Dclre1a, DNA cross-link repair 1A protein in Mus musculus [Q9JIC3]

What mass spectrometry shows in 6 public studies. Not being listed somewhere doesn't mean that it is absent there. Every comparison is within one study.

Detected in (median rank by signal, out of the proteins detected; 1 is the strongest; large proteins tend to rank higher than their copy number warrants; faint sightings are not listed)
  muscle | no. 310 of 840 (1 study)
  MII oocytes | no. 2300 of 5200 (2 studies, 1600 to 3000)
  embryonic stem cells | no. 4100 of 7200 (1 study)

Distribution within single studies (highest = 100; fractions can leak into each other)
  MII oocytes 100, late 1-cell embryo 43

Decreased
  untreated culture for 12 h vs 0 h — cultured early preimplantation embryos of mice — 2.2× (n=2)
  late 1-cell embryo vs MII oocyte — mouse oocytes and preimplantation embryos — 2.1× (n=3)
  late 2-cell embryo vs late 1-cell embryo — mouse oocytes and preimplantation embryos — quantified only in late 1-cell (n=3)

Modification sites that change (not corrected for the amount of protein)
  S529 phosphorylation (Q9JIC3): ruxolitinib and EPO vs EPO alone, wild-type JAK2 — mouse Ba/F3 pro-B cells expressing JAK2 — 4× higher (n=4)
  S530 phosphorylation (Q9JIC3): JAK2 V617F vs wild-type JAK2, both untreated — mouse Ba/F3 pro-B cells expressing JAK2 — 2.6× lower (n=4)
  S534 phosphorylation (Q9JIC3): JAK2 V617F vs wild-type JAK2, both untreated — mouse Ba/F3 pro-B cells expressing JAK2 — 1.9× lower (n=4)
  S574 phosphorylation (Q9JIC3): quizartinib (24 h) vs untreated — mouse Ba/F3 cells expressing FLT3-ITD with the insertion in the juxtamembrane domain — 2.7× lower (n=4)
  S578 phosphorylation (Q9JIC3): quizartinib (24 h) vs untreated — mouse Ba/F3 cells expressing FLT3-ITD with the insertion in the juxtamembrane domain — 1.6× lower (n=4)
  S611 phosphorylation (Q9JIC3): ruxolitinib and EPO vs EPO alone, wild-type JAK2 — mouse Ba/F3 pro-B cells expressing JAK2 — 1.7× lower (n=4)